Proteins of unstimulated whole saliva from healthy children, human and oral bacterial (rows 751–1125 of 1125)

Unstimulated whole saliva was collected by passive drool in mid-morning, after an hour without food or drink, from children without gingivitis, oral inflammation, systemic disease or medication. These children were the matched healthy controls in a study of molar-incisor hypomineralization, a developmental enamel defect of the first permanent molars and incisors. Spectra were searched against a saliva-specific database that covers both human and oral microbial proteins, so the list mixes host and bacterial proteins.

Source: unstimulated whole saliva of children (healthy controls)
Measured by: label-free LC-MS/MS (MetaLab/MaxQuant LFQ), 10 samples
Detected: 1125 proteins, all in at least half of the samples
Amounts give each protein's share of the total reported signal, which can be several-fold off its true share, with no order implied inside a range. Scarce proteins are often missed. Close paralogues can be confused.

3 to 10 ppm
ADSS2, Adenylosuccinate synthetase isozyme 2
ALDH2, Aldehyde dehydrogenase, mitochondrial
ANG, Angiogenin
ANP32B/ANP32A, Acidic leucine-rich nuclear phosphoprotein 32 family member B
ANXA7, Annexin A7
APEX1, DNA repair nuclease/redox regulator APEX1
ARF4, ADP-ribosylation factor 4
ARPC5, Actin-related protein 2/3 complex subunit 5
ATP2A2, Sarcoplasmic/endoplasmic reticulum calcium ATPase 2
CASP14, Caspase-14
CCT2, T-complex protein 1 subunit beta
CCT5, T-complex protein 1 subunit epsilon
CCT6A, T-complex protein 1 subunit zeta
CES1, Liver carboxylesterase 1
CFI, Complement factor I
CHI3L1, Chitinase-3-like protein 1
CHI3L2, Chitinase-3-like protein 2
CNDP2, Cytosolic non-specific dipeptidase
COL6A1, Collagen alpha-1(VI) chain
COPA, Coatomer subunit alpha
COPB2, Coatomer subunit beta'
COTL1, Coactosin-like protein
COX5A, Cytochrome c oxidase subunit 5A, mitochondrial
CRCT1, Cysteine-rich C-terminal protein 1
CRIP2, Cysteine-rich protein 2
CTSL, Procathepsin L
CYB5R3, NADH-cytochrome b5 reductase 3
CYC1, Cytochrome c1, heme protein, mitochondrial
DDX39B/DDX39A, Spliceosome RNA helicase DDX39B
DDX3X/DDX3Y, ATP-dependent RNA helicase DDX3X
DIAPH1, Protein diaphanous homolog 1
DSC1, Desmocollin-1
ECH1, Delta(3,5)-Delta(2,4)-dienoyl-CoA isomerase, mitochondrial
ECHS1, Enoyl-CoA hydratase, mitochondrial
EEF1B2, Elongation factor 1-beta
EIF3B, Eukaryotic translation initiation factor 3 subunit B
ELOC, Elongin-C
EML2, Echinoderm microtubule-associated protein-like 2
ETFA, Electron transfer flavoprotein subunit alpha, mitochondrial
FAM3D, Protein FAM3D
FKBP1A, Peptidyl-prolyl cis-trans isomerase FKBP1A
FLOT1, Flotillin-1
FURIN, Furin
GATD3, Glutamine amidotransferase-like class 1 domain-containing protein 3, mitochondrial
GLOD4, Glyoxalase domain-containing protein 4
GLTP, Glycolipid transfer protein
GOT1, Aspartate aminotransferase, cytoplasmic
GSR, Glutathione reductase, mitochondrial
GSTO1, Glutathione S-transferase omega-1
HADHA, Trifunctional enzyme subunit alpha, mitochondrial
HCLS1, Hematopoietic lineage cell-specific protein
HDGF, Hepatoma-derived growth factor
HEBP2, Heme-binding protein 2
HIBCH, 3-hydroxyisobutyryl-CoA hydrolase, mitochondrial
HLA-A, HLA class I histocompatibility antigen, A alpha chain
HNRNPM, Heterogeneous nuclear ribonucleoprotein M
HPRT1, Hypoxanthine-guanine phosphoribosyltransferase
HSD17B4, Peroxisomal multifunctional enzyme type 2
HSPA2, Heat shock-related 70 kDa protein 2
HSPA4L, Heat shock 70 kDa protein 4L
HTRA1, Serine protease HTRA1
IGHD, Immunoglobulin delta heavy chain
IGHV3-73, Immunoglobulin heavy variable 3-73
ITIH4, Inter-alpha-trypsin inhibitor heavy chain H4
ITLN1, Intelectin-1
KIF5C/KIF5B/KIF5A, Kinesin heavy chain isoform 5C
KPNB1, Importin subunit beta-1
KRT23, Keratin, type I cytoskeletal 23
KRT24, Keratin, type I cytoskeletal 24
KRT36, Keratin, type I cuticular Ha6
LASP1, LIM and SH3 domain protein 1
LMNB2, Lamin-B2
LMO7, LIM domain only protein 7
LY6D, Lymphocyte antigen 6D
MANBA, Beta-mannosidase
MAP2K1/MAP2K2, Dual specificity mitogen-activated protein kinase kinase 1
MELTF, Melanotransferrin
MYH14, Myosin-14
MYL1/MYL3, Myosin light chain 1/3, skeletal muscle isoform
MYO1F, Unconventional myosin-If
NARS1, Asparagine--tRNA ligase, cytoplasmic
NCF1/NCF1C/NCF1B, Neutrophil cytosol factor 1
NUCB1, Nucleobindin-1
OSTF1, Osteoclast-stimulating factor 1
PA2G4, Proliferation-associated protein 2G4
PCMT1, Protein-L-isoaspartate(D-aspartate) O-methyltransferase
PDLIM1, PDZ and LIM domain protein 1
PDXK, Pyridoxal kinase
PEPD, Xaa-Pro dipeptidase
PGM1, Phosphoglucomutase-1
PHB1, Prohibitin 1
PKP3, Plakophilin-3
PLEC, Plectin
POF1B, Protein POF1B
PSMA4, Proteasome subunit alpha type-4
PSMA5, Proteasome subunit alpha type-5
PSMA7/PSMA8, Proteasome subunit alpha type-7
PSMB7, Proteasome subunit beta type-7
PSMB8, Proteasome subunit beta type-8
PSME1, Proteasome activator complex subunit 1
PTX3, Pentraxin-related protein PTX3
RAB21, Ras-related protein Rab-21
RAB27A/RAB27B, Ras-related protein Rab-27A
RAB5B, Ras-related protein Rab-5B
RAP2B/RAP2C/RAP2A, Ras-related protein Rap-2b
RBP4, Retinol-binding protein 4
RHOG, Rho-related GTP-binding protein RhoG
RNASE7, Ribonuclease 7
RNPEP, Aminopeptidase B
RPL17, Large ribosomal subunit protein uL22
RPL27A, Large ribosomal subunit protein uL15
RPL32, Large ribosomal subunit protein eL32
RPL35A, Large ribosomal subunit protein eL33
RPLP2, Large ribosomal subunit protein P2
RPS10, Small ribosomal subunit protein eS10
RPS12, Small ribosomal subunit protein eS12
RPS15, Small ribosomal subunit protein uS19
RPS17, Small ribosomal subunit protein eS17
RPSA, Small ribosomal subunit protein uS2
RPTN, Repetin
S100A12, Protein S100-A12
SEPTIN11/SEPTIN6, Septin-11
SEQF1039_00130, 2,3-bisphosphoglycerate-dependent phosphoglycerate mutase
SEQF1039_01062, Dihydrolipoyllysine-residue acetyltransferase component of pyruvate dehydrogenase complex
SEQF1059_00287, 30S ribosomal protein S9
SEQF1075_01740, Glutamate formimidoyltransferase
SEQF1100_00837, 50S ribosomal protein L25
SEQF1111_01080, 50S ribosomal protein L5
SEQF1142_00099, Polyribonucleotide nucleotidyltransferase
SEQF1142_00355, DNA-directed RNA polymerase subunit alpha
SEQF1142_00687, hypothetical protein
SEQF1142_00834, 50S ribosomal protein L27
SEQF1142_01264, Elongation factor P
SEQF1159_01179, hypothetical protein
SEQF1159_01280, Flavodoxin
SEQF1165_00433, Hemoglobin and hemoglobin-haptoglobin-binding protein
SEQF1175_01527, Dihydrolipoyl dehydrogenase
SEQF1177_00297, Outer membrane porin F
SEQF1195_00083, Bifunctional protein PutA
SEQF1195_01851, Major outer membrane protein P.IB
SEQF1221_01934, ATP synthase subunit beta
SEQF1239_00889, DNA-binding protein HU-alpha
SEQF1239_01395, Iron-utilization periplasmic protein
SEQF1261_02006, 50S ribosomal protein L5
SEQF1287_02085, Glucose-1-phosphate adenylyltransferase
SEQF1346_00459, Phosphoglycerate kinase
SEQF1366_01476, Aggregation substance
SEQF1388_00315, 30S ribosomal protein S19
SEQF1388_00387, Fructose-bisphosphate aldolase
SEQF1388_00548, CRP-like cAMP-activated global transcriptional regulator
SEQF1597_02092, 30S ribosomal protein S10
SEQF1597_02095, 30S ribosomal protein S12
SEQF1598_00773, S-layer protein SlpA
SEQF1600_00234, Enolase
SEQF1618_01116, Formate acetyltransferase
SEQF1657_01113, Glutathione-binding protein GsiB
SEQF1657_01149, L-fucose isomerase
SEQF1659_01838, Major outer membrane protein P.IB
SEQF1671_02057, 30S ribosomal protein S13
SEQF1673_01746, Flagellar filament 31 kDa core protein
SEQF1685_01498, S-layer protein SlpA
SEQF1691_01791, 50S ribosomal protein L3
SEQF1698_00718, Rubrerythrin
SEQF1698_01936, Outer membrane porin F
SEQF1724_00429, 50S ribosomal protein L2
SEQF1858_00082, S-layer protein SlpA
SEQF1860_00341, Bifunctional protein PutA
SEQF1879_01570, DNA-binding protein HU
SEQF1887_02046, Chaperone protein dnaK2
SEQF1887_02293, hypothetical protein
SEQF1889_01949, 2,3-bisphosphoglycerate-dependent phosphoglycerate mutase
SEQF1893_01069, 50S ribosomal protein L23
SEQF1899_01329, Threonine--tRNA ligase
SEQF1899_01785, 50S ribosomal protein L2
SEQF1899_01847, Formate acetyltransferase
SEQF1902_01683, 50S ribosomal protein L27
SEQF1907_00142, 30S ribosomal protein S7
SEQF1907_00620, Pyruvate kinase
SEQF1907_00665, hypothetical protein
SEQF1907_01193, Chromosome partition protein Smc
SEQF1907_01210, Outer membrane protein 41
SEQF1907_01242, 50S ribosomal protein L6
SEQF1907_01570, hypothetical protein
SEQF1907_01591, Fructose-bisphosphate aldolase
SEQF1944_01308, ATP synthase subunit alpha
SEQF1986_02279, 30S ribosomal protein S5
SEQF1989_00058, hypothetical protein
SEQF1989_00654, Outer membrane protein 40
SEQF1989_00773, 50S ribosomal protein L7/L12
SEQF1989_01009, Alkyl hydroperoxide reductase subunit C
SEQF1989_01435, Outer membrane protein 41
SEQF1989_01863, hypothetical protein
SEQF2031_00116, Glutathione-binding protein GsiB
SEQF2031_00906, Oligopeptide-binding protein AppA
SEQF2146_02510, Elongation factor G
SEQF2159_01697, Nitrous-oxide reductase
SEQF2197_00432, 50S ribosomal protein L11
SEQF2197_00484, 50S ribosomal protein L5
SEQF2197_00488, 30S ribosomal protein S5
SEQF2197_00772, Pyruvate dehydrogenase E1 component
SEQF2197_01063, Glyceraldehyde-3-phosphate dehydrogenase 2
SEQF2197_01410, Enolase
SEQF2221_01951, 50S ribosomal protein L13
SEQF2243_00273, hypothetical protein
SEQF2243_00853, Succinyl-CoA:coenzyme A transferase
SEQF2243_00854, putative methylmalonyl-CoA mutase large subunit
SEQF2243_01012, 50S ribosomal protein L7/L12
SEQF2313_00257, Pyrophosphate--fructose 6-phosphate 1-phosphotransferase
SEQF2326_01038, Major outer membrane protein
SEQF2338_01577, 50S ribosomal protein L27
SEQF2345_01985, Levansucrase
SEQF2406_00167, hypothetical protein
SEQF2430_00257, Ketol-acid reductoisomerase (NADP(+))
SEQF2430_00269, hypothetical protein
SEQF2430_00469, Elongation factor Tu
SEQF2430_00499, 50S ribosomal protein L17
SEQF2430_01549, Glucose-6-phosphate isomerase
SEQF2450_00093, 50S ribosomal protein L7/L12
SEQF2450_00176, L-lactate dehydrogenase 2
SEQF2450_00619, Trehalose import ATP-binding protein SugC
SEQF2450_00807, Malate dehydrogenase
SEQF2450_00924, dTDP-3-amino-3,4,6-trideoxy-alpha-D-glucose transaminase
SEQF2450_01101, Fructose-bisphosphate aldolase
SEQF2454_00298, Methylmalonyl-CoA carboxyltransferase 5S subunit
SEQF2481_00719, NAD-specific glutamate dehydrogenase
SEQF2481_01243, Elongation factor Tu
SEQF2481_01252, Putative endo-beta-N-acetylglucosaminidase
SEQF2502_01596, Outer membrane protein assembly factor BamA
SEQF2529_01997, hypothetical protein
SEQF2540_00804, ATP synthase subunit alpha
SEQF2555_02102, 30S ribosomal protein S4
SEQF2563_01137, 3-methylmercaptopropionyl-CoA dehydrogenase
SEQF2563_01781, 30S ribosomal protein S7
SEQF2564_01544, 50S ribosomal protein L15
SEQF2582_02078, 30S ribosomal protein S1
SEQF2617_02151, Malate dehydrogenase
SEQF2632_00769, Glyceraldehyde-3-phosphate dehydrogenase A
SEQF2633_00725, 50S ribosomal protein L6
SEQF2633_01454, Pyruvate synthase
SEQF2637_02396, hypothetical protein
SEQF2678_02803, hypothetical protein
SEQF2687_01833, Hydroxypyruvate reductase
SEQF2734_00147, 30S ribosomal protein S16
SEQF2734_01630, Aminopeptidase C
SEQF2750_00128, Elongation factor G
SEQF2776_00001, Outer membrane protein P5
SEQF2804_00289, Fructose-bisphosphate aldolase
SEQF2805_02284, Fructose-bisphosphate aldolase
SEQF2811_00026, Fumarate hydratase class I, anaerobic
SEQF2811_01389, 8-methylmenaquinol:fumarate reductase iron-sulfur subunit
SEQF2820_00676, 50S ribosomal protein L19
SEQF2913_01804, Glyceraldehyde-3-phosphate dehydrogenase
SEQF2922_01299, Pyruvate synthase
SEQF2966_01055, Autotransporter adhesin NhhA
SEQF3022_00042, Phosphoenolpyruvate carboxykinase (ATP)
SEQF3057_01004, Enolase
SEQF3060_00026, Malate dehydrogenase
SEQF3060_00331, 34 kDa membrane antigen
SEQF3060_01634, Elongation factor Tu
SEQF3062_01351, 30S ribosomal protein S10
SEQF3063_00755, Phosphoglycerate kinase
SEQF3063_00858, Phosphoglucomutase
SEQF3063_00957, Phosphoserine aminotransferase
SEQF3063_00959, Hydroxypyruvate reductase
SEQF3063_01576, Elongation factor G
SEQF3063_02712, Glucokinase
SEQF3063_02836, Tyrosine-protein kinase wzc
SEQF3063_02849, Serine hydroxymethyltransferase
SEQF3068_00504, Outer membrane protein 40
SEQF3090_00293, Flavodoxin 1
SEQF3096_00694, Maltodextrin-binding protein MdxE
SEQF3096_01409, DNA-binding protein HB1
SEQF3096_01717, 50S ribosomal protein L6
SEQF3096_01727, 50S ribosomal protein L22
SEQF3096_01729, 50S ribosomal protein L2
SEQF3153_01930, hypothetical protein
SEQF3153_02057, 30S ribosomal protein S13
SEQF3178_00723, hypothetical protein
SEQF3178_00767, Cold shock protein 2
SEQF3542_00548, Triosephosphate isomerase
SEQF3622_00181, 50S ribosomal protein L18
SEQF3634_01207, hypothetical protein
SEQF3676_01469, hypothetical protein
SERPING1, Plasma protease C1 inhibitor
SFPQ, Splicing factor, proline- and glutamine-rich
SH3BGRL2, SH3 domain-binding glutamic acid-rich-like protein 2
SHMT1/SHMT2, Serine hydroxymethyltransferase, cytosolic
SLC25A6, ADP/ATP translocase 3
SORD, Sorbitol dehydrogenase
SPINK5, Serine protease inhibitor Kazal-type 5
SSR4, Translocon-associated protein subunit delta
TCP1, T-complex protein 1 subunit alpha
TLN1, Talin-1
TMOD3, Tropomodulin-3
TST, Thiosulfate sulfurtransferase
TUFM, Elongation factor Tu, mitochondrial
USP5, Ubiquitin carboxyl-terminal hydrolase 5
VCL, Vinculin
VPS26A, Vacuolar protein sorting-associated protein 26A
VPS4B, Vacuolar protein sorting-associated protein 4B
WARS1, Tryptophan--tRNA ligase, cytoplasmic

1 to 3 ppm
ALAD, Delta-aminolevulinic acid dehydratase
APCS, Serum amyloid P-component
APEH, Acylamino-acid-releasing enzyme
CKAP4, Cytoskeleton-associated protein 4
COPB1, Coatomer subunit beta
CS, Citrate synthase, mitochondrial
CYFIP2/CYFIP1, Cytoplasmic FMR1-interacting protein 2
FH, Fumarate hydratase, mitochondrial
GLG1, Golgi apparatus protein 1
H1-5, Histone H1.5
H2AZ2/H2AZ1, Histone H2A.V
HAL, Histidine ammonia-lyase
HNRNPA3, Heterogeneous nuclear ribonucleoprotein A3
MYO1C, Unconventional myosin-Ic
NAPA, Alpha-soluble NSF attachment protein
NDUFS1, NADH-ubiquinone oxidoreductase 75 kDa subunit, mitochondrial
PFKP, ATP-dependent 6-phosphofructokinase, platelet type
PRKCSH, Glucosidase 2 subunit beta
PRR4, Proline-rich protein 4
PSMC2, 26S proteasome regulatory subunit 7
PSMC5, 26S proteasome regulatory subunit 8
RALA/RALB, Ras-related protein Ral-A
RARS1, Arginine--tRNA ligase, cytoplasmic
RPL13A, Large ribosomal subunit protein uL13
SEQF1142_01401, Glycogen phosphorylase
SEQF1159_00088, S-layer protein SlpA
SEQF1165_02094, hypothetical protein
SEQF1175_01204, Major outer membrane protein P.IB
SEQF1388_00288, 50S ribosomal protein L13
SEQF1388_00947, Pyruvate, phosphate dikinase
SEQF1647_01755, Elongation factor G
SEQF1648_02262, hypothetical protein
SEQF1663_00406, 50S ribosomal protein L31 type B
SEQF1691_02176, Phosphoenolpyruvate carboxykinase (ATP)
SEQF1698_00767, hypothetical protein
SEQF1881_02039, hypothetical protein
SEQF1881_02514, hypothetical protein
SEQF1907_01363, 30S ribosomal protein S1
SEQF1934_02383, Fumarate reductase iron-sulfur subunit
SEQF1969_00530, 30S ribosomal protein S2
SEQF1989_00730, Streptopain
SEQF1989_01769, hypothetical protein
SEQF2142_01817, Type IV pilus biogenesis and competence protein PilQ
SEQF2197_00081, NAD-specific glutamate dehydrogenase
SEQF2197_01062, Phosphoglycerate kinase
SEQF2197_01724, Alkyl hydroperoxide reductase subunit C
SEQF2197_01825, Ferritin BfrB
SEQF2406_01133, hypothetical protein
SEQF2416_00091, Outer membrane porin F
SEQF2580_00308, Major outer membrane protein
SEQF2581_02252, Glutamine synthetase
SEQF2678_02112, N-formyl-4-amino-5-aminomethyl-2-methylpyrimidine deformylase
SEQF2678_03073, Serine--tRNA ligase
SEQF2753_01038, 50S ribosomal protein L7/L12
SEQF2777_01076, Flagellin
SEQF2811_00809, 50S ribosomal protein L22
SEQF2811_01390, 8-methylmenaquinol:fumarate reductase flavoprotein subunit
SEQF3057_01160, Toxin A
SEQF3057_01694, 50S ribosomal protein L7/L12
SEQF3063_00880, hypothetical protein
SEQF3063_01515, hypothetical protein
SEQF3063_01615, 50S ribosomal protein L10
SEQF3074_01139, Elongation factor Ts
SEQF3096_00918, Elongation factor Ts
SEQF3145_00862, 30S ribosomal protein S4
SERBP1, SERPINE1 mRNA-binding protein 1
STXBP2, Syntaxin-binding protein 2
TMEM132A, Transmembrane protein 132A
TUBB2B/TUBB2A, Tubulin beta-2B chain
UGDH, UDP-glucose 6-dehydrogenase
UNC13D, Protein unc-13 homolog D
WFDC2, WAP four-disulfide core domain protein 2

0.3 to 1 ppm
SEQF2672_01411, DNA-directed RNA polymerase subunit alpha
SEQF2841_02203, Propanediol utilization protein PduA